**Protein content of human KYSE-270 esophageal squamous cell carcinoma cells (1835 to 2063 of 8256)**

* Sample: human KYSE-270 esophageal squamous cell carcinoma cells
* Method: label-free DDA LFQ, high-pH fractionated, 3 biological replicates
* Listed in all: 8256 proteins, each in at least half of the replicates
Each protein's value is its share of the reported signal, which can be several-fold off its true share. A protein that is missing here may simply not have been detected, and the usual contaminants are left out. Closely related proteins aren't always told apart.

| rank | symbol | protein name | abundance (ppm) |
| --- | --- | --- | --- |
| 1835 | MCAT | Malonyl-CoA-acyl carrier protein transacylase, mitochondrial | 85 |
| 1836 | MORF4L1 | Mortality factor 4-like protein 1 | 85 |
| 1837 | SPR | Sepiapterin reductase | 85 |
| 1838 | CHTF18 | Chromosome transmission fidelity protein 18 homolog | 85 |
| 1839 | GOLGA5 | Golgin subfamily A member 5 | 85 |
| 1840 | RAP1A | Ras-related protein Rap-1A | 85 |
| 1841 | ERGIC2 | Endoplasmic reticulum-Golgi intermediate compartment protein 2 | 85 |
| 1842 | GBF1 | Golgi-specific brefeldin A-resistance guanine nucleotide exchange factor 1 | 85 |
| 1843 | HINT1 | Adenosine 5'-monophosphoramidase HINT1 | 85 |
| 1844 | MRPL3 | Large ribosomal subunit protein uL3m | 85 |
| 1845 | ADRM1 | Proteasomal ubiquitin receptor ADRM1 | 85 |
| 1846 | PLEKHA5 | Pleckstrin homology domain-containing family A member 5 | 85 |
| 1847 | MRRF | Ribosome-recycling factor, mitochondrial | 85 |
| 1848 | PRPSAP2 | Phosphoribosyl pyrophosphate synthase-associated protein 2 | 85 |
| 1849 | EXOSC7 | Exosome complex component RRP42 | 85 |
| 1850 | TARS2 | Threonine--tRNA ligase, mitochondrial | 85 |
| 1851 | NDUFA6 | NADH dehydrogenase [ubiquinone] 1 alpha subcomplex subunit 6 | 85 |
| 1852 | CTSA | Lysosomal protective protein | 85 |
| 1853 | JUNB | Transcription factor JunB | 85 |
| 1854 | NLN | Neurolysin, mitochondrial | 84 |
| 1855 | PUS1 | Pseudouridylate synthase 1 homolog | 84 |
| 1856 | ITPA | Inosine triphosphate pyrophosphatase | 84 |
| 1857 | PCCB | Propionyl-CoA carboxylase beta chain, mitochondrial | 84 |
| 1858 | TPP1 | Tripeptidyl-peptidase 1 | 84 |
| 1859 | MGMT | Methylated-DNA--protein-cysteine methyltransferase | 84 |
| 1860 | INTS14 | Integrator complex subunit 14 | 84 |
| 1861 | XPNPEP1 | Xaa-Pro aminopeptidase 1 | 84 |
| 1862 | FDPS | Farnesyl pyrophosphate synthase | 84 |
| 1863 | METTL3 | N(6)-adenosine-methyltransferase catalytic subunit METTL3 | 84 |
| 1864 | TCEA1 | Transcription elongation factor A protein 1 | 84 |
| 1865 | MFN2 | Mitofusin-2 | 84 |
| 1866 | UBQLN4 | Ubiquilin-4 | 84 |
| 1867 | SPEN | Msx2-interacting protein | 84 |
| 1868 | MNAT1 | CDK-activating kinase assembly factor MAT1 | 84 |
| 1869 | REEP5 | Receptor expression-enhancing protein 5 | 83 |
| 1870 | GRIPAP1 | GRIP1-associated protein 1 | 83 |
| 1871 | RAI14 | Ankycorbin | 83 |
| 1872 | PPP4R3A | Serine/threonine-protein phosphatase 4 regulatory subunit 3A | 83 |
| 1873 | DNAJC7 | DnaJ homolog subfamily C member 7 | 83 |
| 1874 | STX12 | Syntaxin-12 | 83 |
| 1875 | GTF3C3 | General transcription factor 3C polypeptide 3 | 83 |
| 1876 | TPBG | Trophoblast glycoprotein | 83 |
| 1877 | MED27 | Mediator of RNA polymerase II transcription subunit 27 | 83 |
| 1878 | CAPN2 | Calpain-2 catalytic subunit | 83 |
| 1879 | CGAS | Cyclic GMP-AMP synthase | 83 |
| 1880 | TOR1AIP2 | Torsin-1A-interacting protein 2 | 83 |
| 1881 | COQ8A | Atypical kinase COQ8A, mitochondrial | 83 |
| 1882 | NUTF2 | Nuclear transport factor 2 | 83 |
| 1883 | IGSF3 | Immunoglobulin superfamily member 3 | 83 |
| 1884 | STAT1 | Signal transducer and activator of transcription 1-alpha/beta | 83 |
| 1885 | ABCB7 | Iron-sulfur clusters transporter ABCB7, mitochondrial | 83 |
| 1886 | COIL | Coilin | 83 |
| 1887 | TOMM22 | Mitochondrial import receptor subunit TOM22 homolog | 83 |
| 1888 | AKAP8L | A-kinase anchor protein 8-like | 83 |
| 1889 | MTOR | Serine/threonine-protein kinase mTOR | 83 |
| 1890 | MVP | Major vault protein | 82 |
| 1891 | NDUFS6 | NADH dehydrogenase [ubiquinone] iron-sulfur protein 6, mitochondrial | 82 |
| 1892 | PPP1R12A | Protein phosphatase 1 regulatory subunit 12A | 82 |
| 1893 | ALDOC | Fructose-bisphosphate aldolase C | 82 |
| 1894 | CYP51A1 | Lanosterol 14-alpha demethylase | 82 |
| 1895 | OLA1 | Obg-like ATPase 1 | 82 |
| 1896 | MAPRE2 | Microtubule-associated protein RP/EB family member 2 | 82 |
| 1897 | CNTN1 | Contactin-1 | 82 |
| 1898 | MPRIP | Myosin phosphatase Rho-interacting protein | 82 |
| 1899 | PPM1G | Protein phosphatase 1G | 82 |
| 1900 | SWAP70 | Switch-associated protein 70 | 82 |
| 1901 | UTRN | Utrophin | 82 |
| 1902 | MRPS34 | Small ribosomal subunit protein mS34 | 82 |
| 1903 | KDM3A | Lysine-specific demethylase 3A | 81 |
| 1904 | CLPTM1 | Putative lipid scramblase CLPTM1 | 81 |
| 1905 | GPATCH4 | G patch domain-containing protein 4 | 81 |
| 1906 | MED24 | Mediator of RNA polymerase II transcription subunit 24 | 81 |
| 1907 | CSNK2B | Casein kinase II subunit beta | 81 |
| 1908 | DIPK2A | Divergent protein kinase domain 2A | 81 |
| 1909 | MRPL21 | Large ribosomal subunit protein bL21m | 81 |
| 1910 | ACAT2 | Acetyl-CoA acetyltransferase, cytosolic | 81 |
| 1911 | PSMB7 | Proteasome subunit beta type-7 | 81 |
| 1912 | B4GALT1 | Beta-1,4-galactosyltransferase 1 | 81 |
| 1913 | NPTN | Neuroplastin | 81 |
| 1914 | TPT1 | Translationally-controlled tumor protein | 81 |
| 1915 | PAPSS1 | Bifunctional 3'-phosphoadenosine 5'-phosphosulfate synthase 1 | 81 |
| 1916 | ZNF148 | Zinc finger protein 148 | 81 |
| 1917 | MAD1L1 | Mitotic spindle assembly checkpoint protein MAD1 | 81 |
| 1918 | H6PD | GDH/6PGL endoplasmic bifunctional protein | 81 |
| 1919 | ABCF2 | ATP-binding cassette sub-family F member 2 | 81 |
| 1920 | TAF4 | Transcription initiation factor TFIID subunit 4 | 80 |
| 1921 | BRD2 | Bromodomain-containing protein 2 | 80 |
| 1922 | LARP1 | La-related protein 1 | 80 |
| 1923 | MRPS10 | Small ribosomal subunit protein uS10m | 80 |
| 1924 | AKR1B1 | Aldo-keto reductase family 1 member B1 | 80 |
| 1925 | RBM19 | Probable RNA-binding protein 19 | 80 |
| 1926 | RCL1 | RNA 3'-terminal phosphate cyclase-like protein | 80 |
| 1927 | PPIF | Peptidyl-prolyl cis-trans isomerase F, mitochondrial | 80 |
| 1928 | PLAA | Phospholipase A-2-activating protein | 80 |
| 1929 | NIBAN2 | Protein Niban 2 | 80 |
| 1930 | CSNK2A2 | Casein kinase II subunit alpha' | 80 |
| 1931 | TNKS1BP1 | 182 kDa tankyrase-1-binding protein | 80 |
| 1932 | CD2AP | CD2-associated protein | 80 |
| 1933 | SUMF2 | Inactive C-alpha-formylglycine-generating enzyme 2 | 80 |
| 1934 | TIMM9 | Mitochondrial import inner membrane translocase subunit Tim9 | 80 |
| 1935 | ACTR2 | Actin-related protein 2 | 80 |
| 1936 | PACSIN3 | Protein kinase C and casein kinase substrate in neurons protein 3 | 80 |
| 1937 | TIMM50 | Mitochondrial import inner membrane translocase subunit TIM50 | 80 |
| 1938 | NOL7 | U3 small nucleolar RNA-associated protein NOL7 | 79 |
| 1939 | GDAP1 | Ganglioside-induced differentiation-associated protein 1 | 79 |
| 1940 | PIGT | GPI-anchor transamidase component PIGT | 79 |
| 1941 | BPTF | Nucleosome-remodeling factor subunit BPTF | 79 |
| 1942 | RBM22 | Pre-mRNA-splicing factor RBM22 | 79 |
| 1943 | SBDS | Ribosome maturation protein SBDS | 79 |
| 1944 | RPAP3 | RNA polymerase II-associated protein 3 | 79 |
| 1945 | RNPS1 | RNA-binding protein with serine-rich domain 1 | 79 |
| 1946 | EXOSC8 | Exosome complex component RRP43 | 79 |
| 1947 | MRPL50 | Large ribosomal subunit protein mL50 | 79 |
| 1948 | PITPNB | Phosphatidylinositol transfer protein beta isoform | 79 |
| 1949 | KIF2A | Kinesin-like protein KIF2A | 79 |
| 1950 | HIBADH | 3-hydroxyisobutyrate dehydrogenase, mitochondrial | 79 |
| 1951 | POLR1B | DNA-directed RNA polymerase I subunit RPA2 | 79 |
| 1952 | PCYT1A | Choline-phosphate cytidylyltransferase A | 79 |
| 1953 | NDUFAF2 | NADH dehydrogenase [ubiquinone] 1 alpha subcomplex assembly factor 2 | 79 |
| 1954 | RALB | Ras-related protein Ral-B | 79 |
| 1955 | CELF1 | CUGBP Elav-like family member 1 | 79 |
| 1956 | COASY | Bifunctional coenzyme A synthase | 79 |
| 1957 | CLPTM1L | Lipid scramblase CLPTM1L | 79 |
| 1958 | YWHAH | 14-3-3 protein eta | 78 |
| 1959 | ELOC | Elongin-C | 78 |
| 1960 | ANKHD1 | Ankyrin repeat and KH domain-containing protein 1 | 78 |
| 1961 | DDX28 | Probable ATP-dependent RNA helicase DDX28 | 78 |
| 1962 | COPS6 | COP9 signalosome complex subunit 6 | 78 |
| 1963 | MAK16 | Protein MAK16 homolog | 78 |
| 1964 | SEPTIN10 | Septin-10 | 78 |
| 1965 | PAM16 | Mitochondrial import inner membrane translocase subunit TIM16 | 78 |
| 1966 | WDR47 | WD repeat-containing protein 47 | 78 |
| 1967 | SRCAP | Helicase SRCAP | 78 |
| 1968 | DPYSL3 | Dihydropyrimidinase-related protein 3 | 78 |
| 1969 | DHCR24 | Delta(24)-sterol reductase | 78 |
| 1970 | MTHFD2 | Bifunctional methylenetetrahydrofolate dehydrogenase/cyclohydrolase, mitochondrial | 78 |
| 1971 | EXOSC1 | Exosome complex component CSL4 | 78 |
| 1972 | EPCAM | Epithelial cell adhesion molecule | 78 |
| 1973 | GCC2 | GRIP and coiled-coil domain-containing protein 2 | 78 |
| 1974 | MRPS9 | Small ribosomal subunit protein uS9m | 78 |
| 1975 | CDH2 | Cadherin-2 | 78 |
| 1976 | HIP1R | Huntingtin-interacting protein 1-related protein | 77 |
| 1977 | EEF1E1 | Eukaryotic translation elongation factor 1 epsilon-1 | 77 |
| 1978 | CRMP1 | Dihydropyrimidinase-related protein 1 | 77 |
| 1979 | DSG3 | Desmoglein-3 | 77 |
| 1980 | GPRC5A | Retinoic acid-induced protein 3 | 77 |
| 1981 | UBA6 | Ubiquitin-like modifier-activating enzyme 6 | 77 |
| 1982 | SYNJ2BP | Synaptojanin-2-binding protein | 77 |
| 1983 | CSTF2 | Cleavage stimulation factor subunit 2 | 76 |
| 1984 | GOT1 | Aspartate aminotransferase, cytoplasmic | 76 |
| 1985 | DDX20 | Probable ATP-dependent RNA helicase DDX20 | 76 |
| 1986 | ORC1 | Origin recognition complex subunit 1 | 76 |
| 1987 | BAIAP2L1 | BAR/IMD domain-containing adapter protein 2-like 1 | 76 |
| 1988 | CHCHD6 | MICOS complex subunit MIC25 | 76 |
| 1989 | SPRYD4 | SPRY domain-containing protein 4 | 76 |
| 1990 | CARM1 | Histone-arginine methyltransferase CARM1 | 76 |
| 1991 | GSTM3 | Glutathione S-transferase Mu 3 | 76 |
| 1992 | MRPS2 | Small ribosomal subunit protein uS2m | 76 |
| 1993 | IDH1 | Isocitrate dehydrogenase [NADP] cytoplasmic | 76 |
| 1994 | AUP1 | Lipid droplet-regulating VLDL assembly factor AUP1 | 76 |
| 1995 | PWP1 | Periodic tryptophan protein 1 homolog | 76 |
| 1996 | RIC8A | Chaperone Ric-8A | 76 |
| 1997 | LASP1 | LIM and SH3 domain protein 1 | 76 |
| 1998 | USP28 | Ubiquitin carboxyl-terminal hydrolase 28 | 75 |
| 1999 | WFS1 | Wolframin | 75 |
| 2000 | AP1B1 | AP-1 complex subunit beta-1 | 75 |
| 2001 | HDGFL2 | Hepatoma-derived growth factor-related protein 2 | 75 |
| 2002 | EPB41L1 | Band 4.1-like protein 1 | 75 |
| 2003 | CLASP1 | CLIP-associating protein 1 | 75 |
| 2004 | KIF11 | Kinesin-like protein KIF11 | 75 |
| 2005 | EFHD2 | EF-hand domain-containing protein D2 | 75 |
| 2006 | HEBP1 | Heme-binding protein 1 | 75 |
| 2007 | NCOR2 | Nuclear receptor corepressor 2 | 75 |
| 2008 | LRCH3 | DISP complex protein LRCH3 | 75 |
| 2009 | MRPL40 | Large ribosomal subunit protein mL40 | 75 |
| 2010 | WAC | WW domain-containing adapter protein with coiled-coil | 75 |
| 2011 | FDFT1 | Squalene synthase | 75 |
| 2012 | PXDN | Peroxidasin homolog | 75 |
| 2013 | TMED2 | Transmembrane emp24 domain-containing protein 2 | 75 |
| 2014 | IWS1 | Protein IWS1 homolog | 75 |
| 2015 | PAFAH1B1 | Platelet-activating factor acetylhydrolase IB subunit beta | 75 |
| 2016 | EFNB1 | Ephrin-B1 | 75 |
| 2017 | SUN2 | SUN domain-containing protein 2 | 75 |
| 2018 | PDE12 | 2',5'-phosphodiesterase 12 | 75 |
| 2019 | CASK | Peripheral plasma membrane protein CASK | 74 |
| 2020 | NECTIN2 | Nectin-2 | 74 |
| 2021 | ATR | Serine/threonine-protein kinase ATR | 74 |
| 2022 | CCDC86 | Coiled-coil domain-containing protein 86 | 74 |
| 2023 | SUMO1 | Small ubiquitin-related modifier 1 | 74 |
| 2024 | UBE4B | Ubiquitin conjugation factor E4 B | 74 |
| 2025 | PRIM2 | DNA primase large subunit | 74 |
| 2026 | SDF2L1 | Stromal cell-derived factor 2-like protein 1 | 74 |
| 2027 | RAI1 | Retinoic acid-induced protein 1 | 74 |
| 2028 | INTS4 | Integrator complex subunit 4 | 74 |
| 2029 | CSTF2T | Cleavage stimulation factor subunit 2 tau variant | 74 |
| 2030 | FAM50A | Protein FAM50A | 74 |
| 2031 | TIAL1 | Nucleolysin TIAR | 74 |
| 2032 | HMGN2 | Non-histone chromosomal protein HMG-17 | 74 |
| 2033 | CADM1 | Cell adhesion molecule 1 | 73 |
| 2034 | CHLSN | Protein cholesin | 73 |
| 2035 | USP24 | Ubiquitin carboxyl-terminal hydrolase 24 | 73 |
| 2036 | SLC25A22 | Mitochondrial glutamate carrier 1 | 73 |
| 2037 | UTP11 | Probable U3 small nucleolar RNA-associated protein 11 | 73 |
| 2038 | GTF3C5 | General transcription factor 3C polypeptide 5 | 73 |
| 2039 | RBBP6 | E3 ubiquitin-protein ligase RBBP6 | 73 |
| 2040 | RAB3GAP1 | Rab3 GTPase-activating protein catalytic subunit | 73 |
| 2041 | IDE | Insulin-degrading enzyme | 73 |
| 2042 | NPC1 | NPC intracellular cholesterol transporter 1 | 73 |
| 2043 | SNX6 | Sorting nexin-6 | 73 |
| 2044 | PIGK | GPI-anchor transamidase | 73 |
| 2045 | DCTN4 | Dynactin subunit 4 | 72 |
| 2046 | PPIL4 | Peptidyl-prolyl cis-trans isomerase-like 4 | 72 |
| 2047 | CDC40 | Pre-mRNA-processing factor 17 | 72 |
| 2048 | CDK2 | Cyclin-dependent kinase 2 | 72 |
| 2049 | VBP1 | Prefoldin subunit 3 | 72 |
| 2050 | TERF2IP | Telomeric repeat-binding factor 2-interacting protein 1 | 72 |
| 2051 | STX4 | Syntaxin-4 | 72 |
| 2052 | COX5A | Cytochrome c oxidase subunit 5A, mitochondrial | 72 |
| 2053 | MRPL45 | Large ribosomal subunit protein mL45 | 72 |
| 2054 | CIRBP | Cold-inducible RNA-binding protein | 72 |
| 2055 | CPT2 | Carnitine O-palmitoyltransferase 2, mitochondrial | 72 |
| 2056 | G3BP2 | Ras GTPase-activating protein-binding protein 2 | 72 |
| 2057 | SLX9 | Ribosome biogenesis protein SLX9 homolog | 72 |
| 2058 | POGLUT1 | Protein O-glucosyltransferase 1 | 72 |
| 2059 | UQCRQ | Cytochrome b-c1 complex subunit 8 | 72 |
| 2060 | PFDN6 | Prefoldin subunit 6 | 72 |
| 2061 | PIK3R4 | Phosphoinositide 3-kinase regulatory subunit 4 | 72 |
| 2062 | CCDC51 | Mitochondrial potassium channel | 72 |
| 2063 | MRPS12 | Small ribosomal subunit protein uS12m | 71 |